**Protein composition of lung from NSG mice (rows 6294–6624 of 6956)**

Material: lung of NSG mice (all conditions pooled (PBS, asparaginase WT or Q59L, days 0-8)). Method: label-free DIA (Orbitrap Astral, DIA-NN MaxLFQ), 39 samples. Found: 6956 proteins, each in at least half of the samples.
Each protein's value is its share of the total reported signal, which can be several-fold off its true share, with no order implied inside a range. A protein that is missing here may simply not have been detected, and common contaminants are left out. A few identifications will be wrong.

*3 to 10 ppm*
  Aatf Protein AATF
  Abhd17b Alpha/beta hydrolase domain-containing protein 17B
  Abitram Protein Abitram
  Abl1 Tyrosine-protein kinase ABL1
  Abraxas1 BRCA1-A complex subunit Abraxas 1
  Acbd4 Acyl-Coenzyme A binding domain containing 4
  Acoxl Acyl-coenzyme A oxidase-like protein
  Adcy6 Adenylate cyclase type 6
  Adcy8 Adenylate cyclase type 8
  Aif1l Allograft inflammatory factor 1-like
  Akap11 A kinase anchor protein 11
  Akap8l A-kinase anchor protein 8-like
  Amot Angiomotin
  Angel2 Protein angel homolog 2
  Ankzf1 tRNA endonuclease ANKZF1
  Ap1s1 AP-1 complex subunit sigma-1A
  Ap5z1 AP-5 complex subunit zeta-1
  Arhgap8 Rho GTPase-activating protein 8
  Arid3a AT-rich interactive domain-containing protein 3A
  Arl13b ADP-ribosylation factor-like protein 13B
  Armcx3 Armadillo repeat-containing X-linked protein 3
  Armcx4 Armadillo repeat containing, X-linked 4
  Atat1 Alpha-tubulin N-acetyltransferase 1
  Atf7ip Activating transcription factor 7-interacting protein 1
  Atg13 Autophagy-related protein 13
  Atl1 Atlastin-1
  Atp13a2 Polyamine-transporting ATPase 13A2
  Atpaf2 ATP synthase mitochondrial F1 complex assembly factor 2
  Atxn1 Ataxin-1
  B4gat1 Beta-1,4-glucuronyltransferase 1
  Baz2a Bromodomain adjacent to zinc finger domain protein 2A
  Bbs1 BBSome complex member BBS1
  Bbs7 BBSome complex member BBS7
  Bend7 BEN domain-containing protein 7
  Bloc1s6 Biogenesis of lysosome-related organelles complex 1 subunit 6
  Bltp3a Bridge-like lipid transfer protein family member 3A
  Blzf1 Golgin-45
  Bmal1 Basic helix-loop-helix ARNT-like protein 1
  Bmp6 Bone morphogenetic protein 6
  Bnip3 BCL2/adenovirus E1B 19 kDa protein-interacting protein 3
  Bspry B box and SPRY domain-containing protein
  Btbd9 BTB/POZ domain-containing protein 9
  Cabin1 Calcineurin-binding protein cabin-1
  Cadps Calcium-dependent secretion activator 1
  Camk1d Calcium/calmodulin-dependent protein kinase type 1D
  Casp2 Caspase-2
  Ccdc117 Coiled-coil domain-containing protein 117
  Ccdc187 Coiled-coil domain-containing protein 187
  Ccdc86 Coiled-coil domain-containing protein 86
  Ccdc92 Coiled-coil domain-containing protein 92
  Ccsap Centriole, cilia and spindle-associated protein
  Ccser2 Serine-rich coiled-coil domain-containing protein 2
  Cd300lg CMRF35-like molecule 9
  Cdan1 Codanin-1
  Cdk7 Cyclin-dependent kinase 7
  Cep120 Centrosomal protein of 120 kDa
  Cep192 Centrosomal protein 192
  Cep350 Centrosome-associated protein 350
  Cep41 Centrosomal protein of 41 kDa
  Cfap52 Cilia- and flagella-associated protein 52
  Cflar CASP8 and FADD-like apoptosis regulator
  Chchd6 MICOS complex subunit Mic25
  Chd3 Chromodomain helicase DNA binding protein 3
  Churc1 Protein Churchill
  Cir1 Corepressor interacting with RBPJ 1
  Ciz1 CDKN1A interacting zinc finger protein 1
  Cldn15 Claudin-15
  Clk3 Dual specificity protein kinase CLK3
  Cluap1 Clusterin-associated protein 1
  Cnksr1 Connector enhancer of kinase suppressor of Ras 1
  Cnot11 CCR4-NOT transcription complex subunit 11
  Cpped1 Serine/threonine-protein phosphatase CPPED1
  Cpxm1 Probable carboxypeptidase X1
  Crtap Cartilage-associated protein
  Csf2rb Cytokine receptor common subunit beta
  Ctc1 CST complex subunit CTC1
  Ctnnd2 Catenin delta-2
  Dact3 Dapper homolog 3
  Dcp1b mRNA-decapping enzyme 1B
  Dennd11 DENN domain-containing protein 11
  Dennd1b DENN domain-containing protein 1B
  Dennd2a DENN domain-containing protein 2A
  Depdc5 GATOR1 complex protein DEPDC5
  Dgke Diacylglycerol kinase epsilon
  Dgkq Diacylglycerol kinase theta
  Dhx32 Putative pre-mRNA-splicing factor ATP-dependent RNA helicase DHX32
  Dicer1 Endoribonuclease Dicer
  Dnaaf9 Dynein axonemal assembly factor 9
  Dnai1 Dynein axonemal intermediate chain 1
  Dnajc17 DnaJ homolog subfamily C member 17
  Dnal1 Dynein axonemal light chain 1
  Dop1a Protein DOP1A
  Dpcd Protein DPCD
  Dpep2 Dipeptidase 2
  Dph5 Diphthine methyl ester synthase
  Dpy19l4 Probable C-mannosyltransferase DPY19L4
  Dtnbp1 Dysbindin
  E2f4 Transcription factor E2F4
  Eef1akmt1 EEF1A lysine methyltransferase 1
  Eeig2 EEIG family member 2
  Elf1 ETS-related transcription factor Elf-1
  Elovl1 Very long chain fatty acid elongase 1
  Entpd2 Ectonucleoside triphosphate diphosphohydrolase 2
  Exosc7 Exosome complex exonuclease RRP42
  F8a1 40-kDa huntingtin-associated protein
  Fam117b Protein FAM117B
  Fam171a2 Protein FAM171A2
  Fam76a Protein FAM76A
  Fbn2 Fibrillin-2
  Fcgr3 Low affinity immunoglobulin gamma Fc region receptor III
  Fcn1 Ficolin-1
  Ferry3 FERRY endosomal RAB5 effector complex subunit 3
  Fgd3 FYVE, RhoGEF and PH domain-containing protein 3
  Fgfr4 Fibroblast growth factor receptor 4
  Fhip1b FHF complex subunit HOOK-interacting protein 1B
  Fndc1 Fibronectin type III domain-containing protein 1
  Frmd4b FERM domain-containing protein 4B
  Gba2 Non-lysosomal glucosylceramidase
  Ggt5 Glutathione hydrolase 5 proenzyme
  Gmeb2 Glucocorticoid modulatory element-binding protein 2
  Gpsm1 G-protein-signaling modulator 1
  Grwd1 Glutamate-rich WD repeat-containing protein 1
  Gse1 Genetic suppressor element 1
  H2-DMb2 H2-M beta 2
  H2bu2 H2B.U histone 2
  Haus5 HAUS augmin-like complex subunit 5
  Hecw2 E3 ubiquitin-protein ligase HECW2
  Hfe Hereditary hemochromatosis protein homolog
  Hpse Heparanase
  Hsd17b7 3-keto-steroid reductase/17-beta-hydroxysteroid dehydrogenase 7
  Ifi207 Interferon activated gene 207
  Ift122 Intraflagellar transport protein 122 homolog
  Ift27 Intraflagellar transport protein 27 homolog
  Ift57 Intraflagellar transport protein 57 homolog
  Ift80 Intraflagellar transport protein 80 homolog
  Ino80 Chromatin-remodeling ATPase INO80
  Ipmk Inositol polyphosphate multikinase
  Jmjd1c Probable JmjC domain-containing histone demethylation protein 2C
  Kcp Kielin/chordin-like protein
  Kctd12b Potassium channel tetramerisation domain containing 12b
  Kctd21 BTB/POZ domain-containing protein KCTD21
  Klhl11 Kelch-like protein 11
  Kmt2a Histone-lysine N-methyltransferase 2A
  Kmt2b Histone-lysine N-methyltransferase 2B
  Kri1 Protein KRI1 homolog
  Leo1 RNA polymerase-associated protein LEO1
  Lipt2 Octanoyl-[acyl-carrier-protein]:protein N-octanoyltransferase LIPT2, mitochondrial
  Llph Protein LLP homolog
  Lrat Lecithin retinol acyltransferase
  Lrrc25 Leucine-rich repeat-containing protein 25
  Ltc4s Leukotriene C4 synthase
  Lysmd1 LysM and putative peptidoglycan-binding domain-containing protein 1
  Maco1 Macoilin
  Map2k5 Dual specificity mitogen-activated protein kinase kinase 5
  Map3k6 Mitogen-activated protein kinase kinase kinase 6
  Map4k1 Mitogen-activated protein kinase kinase kinase kinase 1
  Mapkapk3 MAP kinase-activated protein kinase 3
  Mast2 Microtubule-associated serine/threonine-protein kinase 2
  Mblac1 Metallo-beta-lactamase domain-containing protein 1
  Mecom Histone-lysine N-methyltransferase MECOM
  Med17 Mediator of RNA polymerase II transcription subunit 17
  Med28 Mediator of RNA polymerase II transcription subunit 28
  Mfsd3 Major facilitator superfamily domain-containing protein 3
  Mib2 E3 ubiquitin-protein ligase MIB2
  Micall2 MICAL-like protein 2
  Mindy4 Probable ubiquitin carboxyl-terminal hydrolase MINDY-4
  Misp Mitotic interactor and substrate of PLK1
  Morf4l1 Mortality factor 4-like protein 1
  Mphosph6 M-phase phosphoprotein 6
  Mrpl11 Large ribosomal subunit protein uL11m
  Mrpl14 Large ribosomal subunit protein uL14m
  Mrpl20 Large ribosomal subunit protein bL20m
  Mrpl45 Large ribosomal subunit protein mL45
  Mrpl53 Large ribosomal subunit protein mL53
  Mst1 Hepatocyte growth factor-like protein
  Mtatp6 ATP synthase F(0) complex subunit a
  Mtco1 Cytochrome c oxidase subunit 1
  Mtmr14 Phosphatidylinositol-3,5-bisphosphate 3-phosphatase MTMR14
  Mul1 Mitochondrial ubiquitin ligase activator of NFKB 1
  Mvb12b Multivesicular body subunit 12B
  N4bp1 NEDD4-binding protein 1
  Nbn Nibrin
  Ncapg Non-SMC condensin I complex, subunit G
  Nectin4 Nectin-4
  Nek3 Serine/threonine-protein kinase Nek3
  Nfatc2 Nuclear factor of activated T-cells, cytoplasmic 2
  Ngef Ephexin-1
  Nol6 Nucleolar protein 6
  Nol9 Polynucleotide 5'-hydroxyl-kinase NOL9
  Nop14 Nucleolar protein 14
  Nop16 Nucleolar protein 16
  Nos1ap Carboxyl-terminal PDZ ligand of neuronal nitric oxide synthase protein
  Nphp1 Nephrocystin-1
  Nrbf2 Nuclear receptor-binding factor 2
  Nsd1 Histone-lysine N-methyltransferase, H3 lysine-36 specific
  Numbl Numb-like protein
  Nup42 Nucleoporin NUP42
  Odad4 Outer dynein arm-docking complex subunit 4
  Otulin Ubiquitin thioesterase otulin
  Otulinl Inactive ubiquitin thioesterase OTULINL
  Oxnad1 Oxidoreductase NAD-binding domain-containing protein 1
  P3h4 Endoplasmic reticulum protein SC65
  Pdzrn3 E3 ubiquitin-protein ligase PDZRN3
  Pex26 Peroxisome assembly protein 26
  Pfdn4 Prefoldin subunit 4
  Phf10 PHD finger protein 10
  Phrf1 PHD and RING finger domain-containing protein 1
  Pik3cd Phosphatidylinositol 4,5-bisphosphate 3-kinase catalytic subunit delta isoform
  Plcd3 1-phosphatidylinositol 4,5-bisphosphate phosphodiesterase delta-3
  Plcxd3 PI-PLC X domain-containing protein 3
  Plekhh3 Pleckstrin homology domain-containing family H member 3
  Plekhm2 Pleckstrin homology domain-containing family M member 2
  Pmm1 Phosphomannomutase 1
  Pnpla2 Patatin-like phospholipase domain-containing protein 2
  Pold4 DNA polymerase delta subunit 4
  Polr2j DNA-directed RNA polymerase II subunit RPB11
  Polr3a DNA-directed RNA polymerase subunit
  Polr3b DNA-directed RNA polymerase III subunit RPC2
  Ppp4r3b Serine/threonine-protein phosphatase 4 regulatory subunit 3B
  Prpf40b Pre-mRNA-processing factor 40 homolog B
  Prss23 Serine protease 23
  Ptdss2 Phosphatidylserine synthase 2
  Pycard Apoptosis-associated speck-like protein containing a CARD
  Q3U6N9 UPF0488 protein C8orf33 homolog
  Q91WD4 UPF0415 protein C7orf25 homolog
  Q922M7 Ashwin
  Q9CRC3 UPF0235 protein C15orf40 homolog
  Rab28 Ras-related protein Rab-28
  Rac2 Ras-related C3 botulinum toxin substrate 2
  Rad54l DNA repair and recombination protein RAD54-like
  Rassf4 Ras association domain-containing protein 4
  Rbm19 Probable RNA-binding protein 19
  Rbm43 RNA-binding protein 43
  Rcbtb1 RCC1 and BTB domain-containing protein 1
  Rerg Ras-related and estrogen-regulated growth inhibitor
  Rex1bd Required for excision 1-B domain-containing protein
  Rin1 Ras and Rab interactor 1
  Rnaseh2c Ribonuclease H2 subunit C
  Rnf11 RING finger protein 11
  Rprd1a Regulation of nuclear pre-mRNA domain-containing protein 1A
  Rrp7a Ribosomal RNA-processing protein 7 homolog A
  Rsbn1 Lysine-specific demethylase 9
  Rtkn Rhotekin
  Samd1 Sterile alpha motif domain-containing protein 1
  Sap18 Histone deacetylase complex subunit SAP18
  Saraf Store-operated calcium entry-associated regulatory factor
  Saxo2 Stabilizer of axonemal microtubules 2
  Scamp2 Secretory carrier-associated membrane protein 2
  Scin Scinderin
  Sco2 Protein SCO2 homolog, mitochondrial
  Sdc3 Syndecan-3
  Sema6a Semaphorin-6A
  Serinc1 Serine incorporator 1
  Setdb1 Histone-lysine N-methyltransferase SETDB1
  Sfswap Splicing factor, suppressor of white-apricot homolog
  Sgca Alpha-sarcoglycan
  Sigmar1 Sigma non-opioid intracellular receptor 1
  Sik2 Serine/threonine-protein kinase SIK2
  Sin3b Paired amphipathic helix protein Sin3b
  Slc12a6 Solute carrier family 12 member 6
  Slc2a4 Solute carrier family 2, facilitated glucose transporter member 4
  Slc41a3 Solute carrier family 41 member 3
  Slx9 Ribosome biogenesis protein SLX9 homolog
  Smarcd3 SWI/SNF-related matrix-associated actin-dependent regulator of chromatin subfamily D member 3
  Smg8 Nonsense-mediated mRNA decay factor SMG8
  Smg9 Nonsense-mediated mRNA decay factor SMG9
  Sms Spermine synthase
  Sp3 Transcription factor Sp3
  Spats2 Spermatogenesis-associated serine-rich protein 2
  Spns2 Sphingosine-1-phosphate transporter SPNS2
  Spred1 Sprouty-related, EVH1 domain-containing protein 1
  Sqle Squalene monooxygenase
  Srfbp1 Serum response factor-binding protein 1
  Srgap1 SLIT-ROBO Rho GTPase-activating protein 1
  Ssbp1 Single-stranded DNA-binding protein, mitochondrial
  Ssh1 Protein phosphatase Slingshot homolog 1
  Swi5 DNA repair protein SWI5 homolog
  Synj2 Synaptojanin-2
  Sytl2 Synaptotagmin-like protein 2
  Tab2 TGF-beta-activated kinase 1 and MAP3K7-binding protein 2
  Taf11 Transcription initiation factor TFIID subunit 11
  Tango6 Transport and Golgi organization protein 6 homolog
  Tbx3 T-box transcription factor TBX3
  Tcf20 Transcription factor 20
  Tdg G/T mismatch-specific thymine DNA glycosylase
  Tdrp Testis development-related protein
  Tead1 Transcriptional enhancer factor TEF-1
  Thsd4 Thrombospondin type-1 domain-containing protein 4
  Tmbim6 Bax inhibitor 1
  Tmed3 Transmembrane emp24 domain-containing protein 3
  Tmed7 Transmembrane emp24 domain-containing protein 7
  Tmem104 Transmembrane protein 104
  Tmem106a Transmembrane protein 106A
  Tmem117 Transmembrane protein 117
  Tmem129 E3 ubiquitin-protein ligase TM129
  Tmem176a Transmembrane protein 176A
  Tmem263 Transmembrane protein 263
  Tnrc6a Trinucleotide repeat-containing gene 6A protein
  Tor4a Torsin-4A
  Tox4 TOX high mobility group box family member 4
  Trafd1 TRAF-type zinc finger domain-containing protein 1
  Trim24 Transcription intermediary factor 1-alpha
  Trip13 Pachytene checkpoint protein 2 homolog
  Trpm7 Transient receptor potential cation channel subfamily M member 7
  Ttc27 Tetratricopeptide repeat protein 27
  Tubgcp5 Gamma-tubulin complex component 5
  Uck2 Uridine-cytidine kinase 2
  Ulk3 Serine/threonine-protein kinase ULK3
  Unc13a Protein unc-13 homolog A
  Urb1 Nucleolar pre-ribosomal-associated protein 1
  Urb2 URB2 ribosome biogenesis 2 homolog (S. cerevisiae)
  Usf2 Upstream stimulatory factor 2
  Usp34 Ubiquitin carboxyl-terminal hydrolase 34
  Usp46 Ubiquitin carboxyl-terminal hydrolase 46
  Utp4 U3 small nucleolar RNA-associated protein 4 homolog
  Uxt Protein UXT
  Vps54 Vacuolar protein sorting-associated protein 54
  Vps72 Vacuolar protein sorting-associated protein 72 homolog
  Wdr24 GATOR2 complex protein WDR24
  Wdr59 GATOR2 complex protein WDR59
  Wdr75 WD repeat-containing protein 75
  Xrcc4 DNA repair protein XRCC4
  Yrdc Threonylcarbamoyl-AMP synthase
  Zc3h13 Zinc finger CCCH domain-containing protein 13
  Zeb1 Zinc finger E-box-binding homeobox 1
  Zfyve16 Zinc finger FYVE domain-containing protein 16
  Zmat2 Zinc finger matrin-type protein 2
  Zmym3 Zinc finger MYM-type protein 3
  Zmym4 Zinc finger MYM-type protein 4
  Znf22 Zinc finger protein 22
  Znf503 Zinc finger protein 503